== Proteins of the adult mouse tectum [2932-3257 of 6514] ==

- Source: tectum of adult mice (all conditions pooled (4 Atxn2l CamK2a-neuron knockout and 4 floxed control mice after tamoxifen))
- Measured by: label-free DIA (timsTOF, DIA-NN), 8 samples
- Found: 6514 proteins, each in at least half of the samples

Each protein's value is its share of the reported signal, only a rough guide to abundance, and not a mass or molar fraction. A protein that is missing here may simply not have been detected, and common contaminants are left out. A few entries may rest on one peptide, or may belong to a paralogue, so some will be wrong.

rank	symbol	description	matched_species	share (ppm)	detected_in
2932	MAP4K3			33	8/8
2933	DYRK1A			33	8/8
2934	STK4			33	8/8
2935	ARID1A			33	8/8
2936	CAB39L			33	8/8
2937	NOP10			33	8/8
2938	CSNK1D			33	8/8
2939	KIDINS220	Kinase D-interacting substrate of 220 kDa	Macaca nemestrina	33	8/8
2940	PYCR2			33	8/8
2941	CLUH			33	8/8
2942	NQO2			33	8/8
2943	ATG5			33	8/8
2944	RPS6KA5			33	8/8
2945	GDAP2			33	8/8
2946	SLC9A6			33	8/8
2947	NUMA1			33	8/8
2948	HCN4			33	8/8
2949	CHN2			33	8/8
2950	ATP13A1			33	8/8
2951	TBC1D7			33	7/8
2952	MTUS2			33	8/8
2953	PTBP1			33	8/8
2954	TMCC1			33	8/8
2955	GULP1			33	8/8
2956	POMGNT2			33	8/8
2957	MAPK8IP1			33	8/8
2958	RIMBP2			33	8/8
2959	ROCK1			33	8/8
2960	CHMP1A			33	8/8
2961	MTURN			33	8/8
2962	USP19			33	8/8
2963	ARAF			33	8/8
2964	NDUFB1			33	4/8
2965	SEC63			33	8/8
2966	BEGAIN			33	8/8
2967	YES1			33	8/8
2968	ARIH2			33	8/8
2969	NUP62			33	8/8
2970	PLXNC1			33	8/8
2971	GAS2			33	8/8
2972	DSTYK			33	6/8
2973	RRAS2			32	8/8
2974	PYGL			32	8/8
2975	FGF12			32	8/8
2976	SCYL1			32	8/8
2977	FBXO41			32	8/8
2978	FYTTD1			32	8/8
2979	AGAP2			32	8/8
2980	LSM1			32	8/8
2981	IP6K1			32	8/8
2982	CDC16			32	8/8
2983	RASAL2			32	8/8
2984	PRRC2A			32	8/8
2985	BPGM			32	8/8
2986	SPG7			32	8/8
2987	SCN3B			32	8/8
2988	PCSK2			32	8/8
2989	APRT			32	7/8
2990	TAF15			32	8/8
2991	CMIP			32	8/8
2992	ABTB3			32	8/8
2993	DRG1			32	8/8
2994	ZNF638			32	8/8
2995	SH2D5			32	8/8
2996	TRIQK			32	6/8
2997	PLCB3			32	8/8
2998	DAGLA			32	8/8
2999	PRRC2C			32	8/8
3000	NID2			32	8/8
3001	PGBD5			32	8/8
3002	RPS6KB1			32	8/8
3003	GOLM2			32	8/8
3004	ARHGEF11			32	8/8
3005	JAKMIP2			32	8/8
3006	BCR			32	8/8
3007	COMMD9			32	8/8
3008	LYAR			32	8/8
3009	VPS35L			32	8/8
3010	RDH13			32	8/8
3011	RGS7BP			32	8/8
3012	NEDD4L			32	8/8
3013	SAFB2			32	8/8
3014	ODR4			32	8/8
3015	RBM25			32	8/8
3016	DNAJC3			32	8/8
3017	NHSL1			32	7/8
3018	NLGN2			32	8/8
3019	CUTC			31	8/8
3020	TMOD3			31	8/8
3021	RNF126			31	8/8
3022	IK			31	8/8
3023	MRS2			31	7/8
3024	KNG1			31	7/8
3025	HECW1			31	8/8
3026	GRM2			31	8/8
3027	COPG1			31	8/8
3028	HSDL1			31	7/8
3029	PELO			31	7/8
3030	CRBN			31	8/8
3031	POLDIP2			31	8/8
3032	ADCY2			31	8/8
3033	TOMM7			31	6/8
3034	XXYLT1			31	8/8
3035	C2CD4C			31	8/8
3036	SPOCK1			31	8/8
3037	NMT2			31	8/8
3038	FUNDC1			31	7/8
3039	ZDHHC17			31	8/8
3040	RSPH4A			31	5/8
3041	GIPC2			31	7/8
3042	GPT			31	8/8
3043	TRAPPC8			31	8/8
3044	EIF5B			31	8/8
3045	TP53I11			31	8/8
3046	CDC73			31	8/8
3047	ETNPPL			31	7/8
3048	PNPT1			31	8/8
3049	TFRC			31	8/8
3050	ABCA1			31	8/8
3051	RALGAPB			31	8/8
3052	TSG101			31	8/8
3053	LMAN1			31	8/8
3054	ATP12A			31	8/8
3055	SMIM20			31	8/8
3056	DNAJC7			31	8/8
3057	NCSTN			31	8/8
3058	SRSF6			30	8/8
3059	USP32			30	8/8
3060	MOG			30	8/8
3061	FRMD4A			30	8/8
3062	RAB11FIP2			30	8/8
3063	EBAG9			30	8/8
3064	CAMLG			30	8/8
3065	ADI1			30	8/8
3066	CPNE9			30	8/8
3067	PDXDC1			30	8/8
3068	SNX32			30	7/8
3069	MPDZ			30	8/8
3070	ARHGEF1			30	8/8
3071	GFRA1			30	8/8
3072	GALNT16			30	8/8
3073	NUP98			30	8/8
3074	SARAF			30	8/8
3075	ZFYVE21			30	8/8
3076	SRRM1			30	8/8
3077	CFAP418	Cilia- and flagella-associated protein 418	Canis lupus	30	8/8
3078	JPT2			30	8/8
3079	NBAS			30	8/8
3080	ARL5A			30	8/8
3081	GRIA4			30	8/8
3082	PDLIM5			30	8/8
3083	WDR91			30	8/8
3084	MRPL21			30	8/8
3085	PPP1R8			30	8/8
3086	SRP19			30	7/8
3087	CBLN1			30	8/8
3088	RPL26			30	8/8
3089	SORL1			30	8/8
3090	ZPR1			30	8/8
3091	SEMA4B			30	7/8
3092	GATD1			30	7/8
3093	HOPX			30	8/8
3094	ZC3H4			30	8/8
3095	PITPNM3			30	8/8
3096	GAR1			30	8/8
3097	GRIP1			30	8/8
3098	TBC1D4			30	8/8
3099	SLC25A42			30	8/8
3100	WWOX			30	8/8
3101	CARM1			30	8/8
3102	VPS28			30	8/8
3103	LSM8			30	8/8
3104	RHOC			30	8/8
3105	PGM2			30	8/8
3106	SON			29	7/8
3107	SCOC			29	8/8
3108	TBCD			29	8/8
3109	NIBAN2			29	8/8
3110	SH3GL1			29	7/8
3111	SMG7			29	8/8
3112	GNG8			29	8/8
3113	CLIP3			29	8/8
3114	MEA1			29	6/8
3115	TUBGCP2			29	8/8
3116	FLYWCH1			29	8/8
3117	RUFY2			29	8/8
3118	LRRTM1			29	8/8
3119	PEX5			29	8/8
3120	CSRP2			29	8/8
3121	ACTL6B			29	8/8
3122	SYT13			29	8/8
3123	PPM1L			29	7/8
3124	ABCA2			29	8/8
3125	PIGT			29	7/8
3126	CBLN4			29	8/8
3127	ITIH4			29	4/8
3128	CP			29	8/8
3129	PLEKHA5			29	8/8
3130	FAM120C	Constitutive coactivator of PPAR-gamma-like protein 2 isoform X1	Odobenus rosmarus	29	8/8
3131	JUP			29	8/8
3132	CUTA			29	8/8
3133	TOX2			29	6/8
3134	ZNF22			29	8/8
3135	SH3BP5L			29	8/8
3136	MAN2C1			29	8/8
3137	ZC3H15			29	8/8
3138	OSBPL10			29	8/8
3139	PTPRJ			29	8/8
3140	APPL2			29	8/8
3141	SNF8			29	8/8
3142	PALLD			29	8/8
3143	APOD			29	7/8
3144	MTDH			29	8/8
3145	SLAIN1			29	8/8
3146	NAV1			29	8/8
3147	SLC6A11			29	8/8
3148	PDE6D			29	8/8
3149	CASQ2			29	8/8
3150	RALY			29	8/8
3151	REM2			29	8/8
3152	HYPK			29	8/8
3153	KCNT1			29	8/8
3154	BLTP2			29	8/8
3155	HECTD3			29	8/8
3156	TSC22D2			29	8/8
3157	CLPP			29	8/8
3158	RPL22L1			29	8/8
3159	MRPL27			28	8/8
3160	NCLN			28	8/8
3161	ABCB1			28	8/8
3162	ELAVL4			28	8/8
3163	TMED5			28	8/8
3164	BNIP3			28	8/8
3165	PRELP			28	8/8
3166	DRAP1			28	8/8
3167	PRICKLE2			28	8/8
3168	ADAR			28	8/8
3169	POLR2I			28	8/8
3170	U2SURP			28	8/8
3171	GYS1			28	8/8
3172	SNX18			28	8/8
3173	AP4B1			28	6/8
3174	HSBP1			28	8/8
3175	ZDHHC9			28	8/8
3176	BBS1			28	8/8
3177	ZFTRAF1			28	8/8
3178	UAP1			28	8/8
3179	CDR2L			28	8/8
3180	IGSF21			28	8/8
3181	IFT22			28	8/8
3182	OXNAD1			28	7/8
3183	SMCR8			28	8/8
3184	HNRNPH2			28	8/8
3185	ATP5MK			28	8/8
3186	MPC1			28	8/8
3187	CYB5A			28	5/8
3188	TMUB1			28	5/8
3189	XRN2			28	8/8
3190	USP39			28	8/8
3191	UBL4A			28	8/8
3192	DES			28	8/8
3193	DNAJB14			28	8/8
3194	IBA57			28	5/8
3195	CEP170B	Centrosomal protein 170B	Oncorhynchus kisutch	28	8/8
3196	RRAGC			28	8/8
3197	ARFGEF1			28	8/8
3198	NEK9			28	8/8
3199	CNNM3			28	8/8
3200	SMARCA5			28	8/8
3201	CPNE3			28	8/8
3202	PDCD10			28	8/8
3203	MSRA			28	8/8
3204	LYSMD1			28	8/8
3205	LRRC4B			28	8/8
3206	UMPS			28	8/8
3207	VWA5A			28	8/8
3208	NUP155			28	8/8
3209	SCRN3			28	8/8
3210	NSG2			28	8/8
3211	ACTN2			28	8/8
3212	HS1BP3			28	8/8
3213	PSD			28	8/8
3214	HECW2			28	8/8
3215	DHX30			28	8/8
3216	TNS1			28	8/8
3217	ELAPOR2			28	8/8
3218	WFS1			28	7/8
3219	CRTAC1			28	8/8
3220	PANX2			28	8/8
3221	PLCH2			28	8/8
3222	PHLDA3			28	8/8
3223	PGAM5			28	8/8
3224	RFK			28	8/8
3225	GLIPR2			27	7/8
3226	EVI5L			27	8/8
3227	ASPHD2			27	8/8
3228	KIFAP3			27	8/8
3229	PPP4R4			27	8/8
3230	SH2B1			27	8/8
3231	GPCPD1			27	8/8
3232	PCDH19			27	8/8
3233	PLXNA3			27	8/8
3234	RAB2B			27	8/8
3235	PBX1			27	8/8
3236	FAM171B	Protein FAM171B isoform X2	Erinaceus europaeus	27	8/8
3237	ABHD4			27	8/8
3238	TBC1D13			27	8/8
3239	SNRNP40			27	8/8
3240	NRG2			27	5/8
3241	MRPL20			27	8/8
3242	PRPF3			27	8/8
3243	SFXN2			27	8/8
3244	NAA10			27	8/8
3245	CACNG4			27	8/8
3246	CA11			27	8/8
3247	MTX1			27	8/8
3248	CCDC43			27	8/8
3249	CAVIN2			27	8/8
3250	RER1			27	8/8
3251	XPR1			27	8/8
3252	ARHGEF6			27	8/8
3253	ATPAF2			27	8/8
3254	STRN4			27	8/8
3255	MEF2D			27	8/8
3256	RBM3			27	7/8
3257	STAT1			27	8/8